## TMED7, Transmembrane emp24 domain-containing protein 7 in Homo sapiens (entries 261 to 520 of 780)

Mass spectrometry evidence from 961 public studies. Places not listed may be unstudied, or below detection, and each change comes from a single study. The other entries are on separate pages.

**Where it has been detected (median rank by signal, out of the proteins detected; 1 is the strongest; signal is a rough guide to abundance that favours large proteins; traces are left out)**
  gastric cancer cell lines — rank 1700 of 7500 (1 study)
  pericytes (Homo sapiens with Severe acute respiratory syndrome coronavirus 2) — rank 1600 of 6500 (1 study)
  femoral artery — rank 1200 of 3600 (1 study)
  SW620 cells — rank 1600 of 6700 (4 studies, 1100 to 2300)
  astrocytes (Homo sapiens with Severe acute respiratory syndrome coronavirus 2) — rank 1500 of 5600 (1 study)
  HFF cells infected with parasites (Toxoplasma gondii with Homo sapiens) — rank 1300 of 4000 (1 study)
  DKFZ-BT40 cells — rank 1500 of 5600 (1 study)
  MCF7 cells — rank 1300 of 4200 (23 studies, middle half 850 to 1600)
  MDA-MB-231 cells — rank 1300 of 4100 (24 studies, middle half 1100 to 1500)
  SK-N-SH cells (Homo sapiens with Severe acute respiratory syndrome coronavirus 2) — rank 1400 of 4600 (1 study)
  neuroepithelial stem cells — rank 1100 of 3200 (1 study)
  iPSC-derived macrophages — rank 1500 of 5300 (3 studies, 1100 to 1900)
  placental villi — rank 1100 of 3200 (1 study)
  OMM2.5 cells — rank 1200 of 3400 (1 study)
  synovial membrane — rank 1700 of 7000 (1 study)
  WM239A cells — rank 1700 of 7200 (1 study)
  HaCaT cells — rank 1500 of 5400 (4 studies, 380 to 1900)
  liver endothelial cells — rank 1900 of 8400 (1 study)
  SW1463 cells — rank 1900 of 8600 (1 study)
  MCF10A cells — rank 1400 of 4700 (8 studies, middle half 1100 to 1800)
  sonicate fluid — rank 1100 of 2700 (1 study)
  iPSC-derived cardiomyocyte differentiation culture — rank 1400 of 4400 (1 study)
  urinary bladder — rank 1400 of 4600 (1 study)
  left atrium — rank 1500 of 5300 (1 study)
  Merkel cell carcinoma xenograft tumor (Homo sapiens with Mus musculus) — rank 2200 of 11000 (1 study)
  Calu-3 cells — rank 1800 of 7400 (2 studies, 380 to 3200)
  internal thoracic artery endothelial cells — rank 1200 of 3000 (1 study)
  cervical squamous cell carcinoma cells — rank 1700 of 6300 (1 study)
  liver metastasis — rank 1800 of 7000 (1 study)
  UPMM2 cells — rank 1100 of 3000 (1 study)
  HFFF2 cells (Homo sapiens with Human betaherpesvirus 5) — rank 1700 of 6800 (1 study)
  glioblastoma cells — rank 1600 of 5400 (4 studies, 680 to 3300)
  HFFF2 cells — rank 1700 of 6700 (1 study)
  double-positive cells — rank 1600 of 5800 (1 study)
  bone marrow — rank 1300 of 3800 (2 studies, 1200 to 1500)
  RPE1 cells — rank 1400 of 4300 (2 studies, 1300 to 1500)
  IMR-32 cells — rank 1200 of 3200 (1 study)
  acute myeloid leukemia cells — rank 1400 of 4300 (1 study)
  SW1710 cells — rank 1100 of 2500 (1 study)
  maternal-fetal contact region — rank 750 of 1200 (1 study)
  intermediate monocytes — rank 1400 of 4100 (1 study)
  iPS cells — rank 1300 of 3800 (4 studies, 1200 to 1500)
  cortical plate — rank 1100 of 2600 (1 study)
  CD8+ T cells — rank 1200 of 2900 (1 study)
  myoblasts — rank 1100 of 2700 (2 studies, 1000 to 1200)
  sputum — rank 930 of 1800 (1 study)
  PC-3 and PC-3M cells — rank 1100 of 2600 (1 study)
  PC-3 cells — rank 1800 of 6600 (6 studies, 720 to 2500)
  LM3 cells — rank 1600 of 5300 (1 study)
  lung tumor — rank 1500 of 4700 (3 studies, 1200 to 1700)
  T24 cells — rank 1400 of 4400 (4 studies, 1100 to 2600)
  monocytes — rank 1100 of 2600 (2 studies, 740 to 1500)
  Huh7 cells (Homo sapiens with Severe acute respiratory syndrome coronavirus 2) — rank 1700 of 5900 (2 studies, 960 to 2400)
  CD4+CCR6+ T cells — rank 1600 of 5000 (1 study)
  SK-N-BE(2)-C cells — rank 1500 of 4700 (1 study)
  adipocytes — rank 1200 of 3000 (1 study)
  UPMD2 cells — rank 1200 of 3200 (1 study)
  SNU-C5 cells (Homo sapiens with Escherichia coli) — rank 2100 of 9100 (1 study)
  blood outgrowth endothelial cells — rank 2000 of 8300 (1 study)
  A549 cells (Homo sapiens with Severe acute respiratory syndrome coronavirus 2) — rank 1300 of 3600 (3 studies, 1200 to 2200)
  HUVEC-CS cells — rank 1700 of 5900 (1 study)
  chorionic villi — rank 760 of 1100 (2 studies, 490 to 1000)
  AMO-1 cells — rank 1600 of 5300 (1 study)
  hTERT RPE-1 cells — rank 2000 of 7800 (2 studies, 1200 to 2700)
  prostate — rank 1100 of 2500 (2 studies)
  trophectoderm-like cells — rank 2100 of 8600 (1 study)
  UM-UC-3 cells — rank 1400 of 4100 (2 studies, 1100 to 1700)
  SCC-25 cells — rank 1300 of 3300 (1 study)
  A549-hACE2 cells (Homo sapiens with Severe acute respiratory syndrome coronavirus 2) — rank 1800 of 6700 (1 study)
  pancreatic cancer cells — rank 1700 of 5900 (2 studies, 1300 to 2200)
  TIG-3 cells — rank 1900 of 6700 (1 study)
  podocytes — rank 1200 of 2900 (1 study)
  prostate tumor xenograft — rank 890 of 1500 (1 study)
  cortical organoids — rank 1500 of 4100 (4 studies, 610 to 2600)
  A549-hACE2 cells — rank 1900 of 6700 (1 study)
  oral squamous cell carcinoma — rank 1500 of 4600 (1 study)
  SNU-387 cells — rank 1800 of 6300 (2 studies, 1600 to 2000)
  AML cells — rank 1700 of 5700 (2 studies, 1300 to 2200)
  MO3.13 cells — rank 930 of 1600 (1 study)
  NB1 cells — rank 2100 of 8300 (2 studies, 1000 to 3200)
  pancreatic stroma — rank 1700 of 5300 (1 study)
  2102Ep cells — rank 1300 of 3200 (1 study)
  carotid atherosclerotic plaque — rank 1500 of 4400 (1 study)
  keratinocytes — rank 1500 of 4200 (3 studies, 1400 to 1600)
  pancreatic stellate cells — rank 1500 of 4200 (1 study)
  NCI-H1568 cells — rank 2000 of 7200 (1 study)
  cerebral cortex — rank 1800 of 5500 (4 studies, 1000 to 2600)
  SNU-C5 cells — rank 2100 of 8000 (1 study)
  tumor pericytes — rank 1800 of 5600 (1 study)
  CHLA-266 cells — rank 1200 of 2700 (1 study)
  JSQ-3 cells — rank 1400 of 3300 (1 study)
  gingival fibroblasts (Homo sapiens with Human alphaherpesvirus 1) — rank 1700 of 5200 (1 study)
  aortic endothelial cells — rank 2200 of 8600 (1 study)
  breast — rank 1800 of 5900 (3 studies, 1400 to 2300)
  EA.hy926 cells — rank 2100 of 7900 (2 studies, 1700 to 2600)
  melanoma — rank 2000 of 7300 (3 studies, 1400 to 2100)
  WPMY-1 cells — rank 1300 of 3100 (1 study)
  iPSC-derived cardiomyocytes — rank 1400 of 3200 (5 studies, 940 to 1600)
  VCaP cells — rank 1900 of 6300 (2 studies, 1400 to 2400)
  THP-1 cells — rank 1600 of 4400 (11 studies, middle half 1100 to 2200)
  RPMI-8226 cells — rank 1900 of 6200 (2 studies, 950 to 2800)
  blood neutrophils — rank 1300 of 3100 (9 studies, middle half 770 to 1600)
  A375 cells — rank 1900 of 6100 (7 studies, 1200 to 2400)
  triple-negative breast cancer cells — rank 1100 of 2300 (1 study)
  NCI-H292 cells — rank 1100 of 2000 (1 study)
  RD cells (Homo sapiens with Enterovirus A71) — rank 1200 of 2600 (1 study)
  pluripotent stem cell-derived neurons — rank 1500 of 4100 (1 study)
  ventricular zone — rank 1200 of 2600 (1 study)
  H4 neuroglioma cells — rank 1400 of 3500 (1 study)
  H1975 cells — rank 1300 of 3000 (1 study)
  ovarian carcinoma — rank 1600 of 4400 (1 study)
  U2OS cells — rank 1600 of 4200 (15 studies, middle half 1200 to 1800)
  high-grade glioma — rank 1700 of 4600 (1 study)
  T-REx-293 cells — rank 2100 of 7100 (2 studies, 2000 to 2200)
  HEK293A cells — rank 1600 of 4400 (1 study)
  A2780 cells — rank 2100 of 7300 (3 studies, 560 to 3000)
  neural progenitor cells — rank 2000 of 6500 (2 studies, 1700 to 2300)
  brain endothelial cells — rank 2300 of 8500 (1 study)
  parietal cortex — rank 1500 of 3700 (1 study)
  BPH1 cells — rank 990 of 1600 (1 study)
  left ventricle myocardium — rank 1300 of 2700 (2 studies, 870 to 1700)
  CD8+ T cell clones — rank 1300 of 2800 (1 study)
  Panc 10.05 cells — rank 1800 of 5500 (1 study)
  HGEK-16 gingival keratinocytes (Homo sapiens with Aggregatibacter actinomycetemcomitans) — rank 1400 of 3300 (1 study)
  iPSC-derived neural cells — rank 2300 of 8300 (1 study)
  dermis — rank 1300 of 2500 (2 studies, 940 to 1600)
  occipital cortex — rank 1600 of 3800 (1 study)
  kidney — rank 1500 of 3400 (4 studies, 880 to 2000)
  intrahepatic cholangiocarcinoma cell lines — rank 1300 of 2700 (1 study)
  left ventricle — rank 2000 of 6100 (2 studies, 1900 to 2100)
  A431 cells — rank 1700 of 4400 (3 studies, 1200 to 1800)
  brain microvascular endothelial cells — rank 1900 of 5300 (3 studies, 1300 to 2000)
  esophageal epithelium — rank 1300 of 2500 (1 study)
  T cells — rank 1600 of 3900 (6 studies, 770 to 2400)
  lung endothelial cells — rank 2400 of 8500 (1 study)
  K562 cells — rank 2100 of 6900 (12 studies, middle half 1400 to 3000)
  dental pulp stem cells — rank 1700 of 4400 (1 study)
  HK-2 cells (Homo sapiens with Severe acute respiratory syndrome coronavirus 2) — rank 1700 of 4300 (1 study)
  HEK293 cells — rank 2000 of 5700 (34 studies, middle half 1600 to 2200)
  foreskin fibroblasts — rank 1900 of 5100 (2 studies, 830 to 2900)
  Caki-1 cells — rank 1200 of 2200 (1 study)
  Hep3B2.1-7 cells — rank 2100 of 6600 (1 study)
  frontal lobe — rank 1400 of 3000 (1 study)
  A549 cells (Homo sapiens with Human adenovirus C serotype 5) — rank 2000 of 5600 (1 study)
  bone marrow mesenchymal stem cells — rank 2000 of 5500 (2 studies, 1100 to 2800)
  endothelial cells — rank 1700 of 4300 (1 study)
  AsPC-1 cells — rank 1900 of 5300 (2 studies, 1400 to 2500)
  brain — rank 1700 of 4300 (4 studies, 1100 to 1800)
  embryonic stem cells — rank 2200 of 7100 (6 studies, 1300 to 3300)
  infected red blood cells (Plasmodium falciparum with Homo sapiens) — rank 1200 of 1900 (1 study)
  MEG-01 cells — rank 2300 of 7300 (2 studies, 1400 to 3200)
  THP-1 cells (Homo sapiens with Mycobacterium marinum) — rank 1500 of 3100 (1 study)
  aortic valve — rank 1700 of 3800 (1 study)
  HGEK-16 gingival keratinocytes (Homo sapiens with Aggregatibacter aphrophilus with Aggregatibacter actinomycetemcomitans) — rank 1600 of 3300 (1 study)
  HGEK-16 gingival keratinocytes (Homo sapiens with Aggregatibacter aphrophilus) — rank 1600 of 3300 (1 study)
  HEK293T cells — rank 2100 of 5800 (27 studies, middle half 1700 to 3100)
  endothelial colony forming cells — rank 2500 of 8300 (1 study)
  iPSC-derived retinal pigment epithelium — rank 2400 of 7600 (1 study)
  Huh-7 Lunet cells — rank 1400 of 2700 (1 study)
  HMy2.C1R cells — rank 2400 of 7700 (1 study)
  HK-2 cells — rank 1900 of 4600 (2 studies, 1500 to 2200)
  colon organoids — rank 1500 of 2800 (2 studies, 1400 to 1500)
  B-ALL cells — rank 1200 of 1800 (1 study)
  SW1990 cells — rank 2300 of 7000 (1 study)
  hippocampal graft (Homo sapiens with Mus musculus) — rank 2400 of 7600 (1 study)
  honeycomb cyst airway — rank 1700 of 3500 (1 study)
  Huh7 cells (Homo sapiens with SARS coronavirus) — rank 2200 of 6500 (1 study)
  RCC4 cells — rank 2200 of 6300 (1 study)
  SEM cells — rank 2500 of 8100 (1 study)
  memory T cells — rank 2100 of 5500 (1 study)
  RERF-LC-KJ cells — rank 1600 of 3300 (1 study)
  olfactory neuroepithelial cells — rank 1500 of 2900 (1 study)
  visceral adipose tissue — rank 1300 of 2300 (1 study)
  breast cell lines — rank 1400 of 2300 (1 study)
  medulla oblongata — rank 1500 of 2900 (1 study)
  H292 cells — rank 1200 of 1700 (1 study)
  trophoblast stem cells — rank 2100 of 5200 (2 studies, 1600 to 2500)
  CD8+ CAR-T cells — rank 2300 of 6400 (1 study)
  skull — rank 2000 of 5100 (1 study)
  kidney endothelial cells — rank 2600 of 8500 (1 study)
  vertebra — rank 2200 of 5700 (1 study)
  iPSC-derived podocytes — rank 1700 of 3400 (1 study)
  MFM223 and MDA-MB-231 cells — rank 2400 of 6900 (1 study)
  GP2d cells — rank 2400 of 6700 (1 study)
  A673 cells — rank 2200 of 5900 (2 studies, 1700 to 2800)
  WaGa cells (Homo sapiens with Merkel cell polyomavirus) — rank 1900 of 4200 (1 study)
  cerebellum — rank 1800 of 3700 (4 studies, 1500 to 2600)
  mesangial cells — rank 2400 of 6800 (1 study)
  kidney organoids — rank 1700 of 3500 (1 study)
  SQ20B cells — rank 1700 of 3200 (1 study)
  LN-18 cells — rank 1400 of 2300 (1 study)
  fibroblastic foci — rank 1500 of 2700 (1 study)
  AGS cells — rank 2200 of 5300 (3 studies, 1100 to 2200)
  nasal mucosa — rank 1900 of 4000 (1 study)
  dermal lymphatic endothelial cells — rank 2000 of 4600 (1 study)
  Flp-In 293 cells — rank 2600 of 7700 (1 study)
  Ewing sarcoma xenograft tumors (Homo sapiens with Mus musculus) — rank 2200 of 5600 (1 study)
  Huh7 xenograft tumor (Homo sapiens with Mus musculus) — rank 2000 of 4400 (1 study)
  H460 cells — rank 2100 of 4800 (2 studies, 930 to 3200)
  SNU-423 cells — rank 2400 of 6600 (1 study)
  teratoma — rank 1800 of 3400 (1 study)
  cardiac organoids — rank 1900 of 3900 (1 study)
  thymus — rank 1700 of 3100 (1 study)
  iPSC-derived neuronal cells — rank 2600 of 7600 (1 study)
  diffuse intrinsic pontine glioma cells — rank 1500 of 2600 (1 study)
  RKO cells — rank 2500 of 7000 (5 studies, 1600 to 3000)
  OCI-AML3 cells — rank 2000 of 4100 (1 study)
  meninges — rank 1700 of 3100 (1 study)
  Ramos cells — rank 2100 of 4500 (3 studies, 1100 to 2300)
  endometrium — rank 1900 of 4000 (1 study)
  BT-549 cells — rank 2600 of 7200 (2 studies, 1900 to 3400)
  interventricular septum — rank 2300 of 5400 (1 study)
  lymphoma cell lines — rank 3000 of 9100 (1 study)
  naive pluripotent stem cells — rank 2000 of 4300 (1 study)
  PeTa cells — rank 1900 of 3700 (1 study)
  HGEK-16 gingival keratinocytes — rank 1700 of 3100 (1 study)
  NCI-H838 cells — rank 1800 of 3100 (1 study)
  HEK293 Flp-In cells — rank 2900 of 8400 (1 study)
  carotid artery — rank 1500 of 2200 (1 study)
  QBI-293 cells — rank 2600 of 7000 (1 study)
  OVCAR-8 cells — rank 2500 of 6300 (2 studies, 1800 to 3300)
  heart — rank 1900 of 3500 (4 studies, 1200 to 2700)
  HCCLM3 cells — rank 2400 of 5800 (1 study)
  H1299 cells — rank 2700 of 7300 (3 studies, 990 to 3300)
  H226 cells — rank 1800 of 3100 (1 study)
  CD4+ T cells — rank 2800 of 7700 (2 studies, 2500 to 3200)
  AC16 cells (Homo sapiens with Severe acute respiratory syndrome coronavirus 2) — rank 2100 of 4400 (1 study)
  umbilical cord blood — rank 1500 of 2200 (1 study)
  Panc-1 cells — rank 2700 of 6600 (5 studies, 1500 to 3500)
  MEL202 R625G-DEG cells — rank 2900 of 7900 (1 study)
  SW480 and SW620 cells — rank 2000 of 3700 (1 study)
  neural stem cell spheroids — rank 1700 of 2600 (1 study)
  UMRC-2 cells — rank 1600 of 2400 (1 study)
  SK-N-BE(2) cells — rank 2600 of 6000 (1 study)
  osteoblasts — rank 2800 of 7100 (1 study)
  NB4 cells — rank 2100 of 3800 (1 study)
  CD4+ CAR-T cells — rank 2400 of 5100 (1 study)
  HAP1 cells — rank 2800 of 7100 (9 studies, middle half 2200 to 3100)
  right atrium — rank 2400 of 5200 (2 studies, 1600 to 3300)
  neutrophils — rank 1800 of 2900 (2 studies, 1600 to 2000)
  epithelium overlying fibroblastic foci — rank 1700 of 2500 (1 study)
  telencephalic organoids — rank 2600 of 5900 (1 study)
  right ventricle myocardium — rank 1700 of 2600 (1 study)
  white matter — rank 2500 of 5200 (2 studies, 2200 to 2700)
  HPAC cells — rank 2700 of 6100 (1 study)
  kidney tubulointerstitium — rank 2800 of 6800 (1 study)
  temporal lobe — rank 2100 of 3800 (1 study)
  LUHMES cells — rank 2400 of 4700 (2 studies, 1600 to 3100)
  heart left ventricle — rank 2900 of 6800 (2 studies, 2300 to 3400)
  naive T cells — rank 2600 of 5400 (1 study)
  tumor — rank 2800 of 6200 (1 study)
  U1 cells (Homo sapiens with Human immunodeficiency virus 1) — rank 2800 of 6400 (1 study)
  brainstem — rank 2200 of 4000 (1 study)
  cancer-associated fibroblasts — rank 2800 of 6400 (1 study)
  Jurkat cells — rank 2900 of 6500 (7 studies, 700 to 4300)
  choroid plexus organoids — rank 2800 of 6300 (1 study)
  ABC-1 cells — rank 2100 of 3300 (1 study)
  Purkinje cells — rank 2100 of 3400 (1 study)
  skeletal muscle — rank 2100 of 3300 (2 studies, 1200 to 3000)
  hematopoietic stem cells — rank 2100 of 3500 (1 study)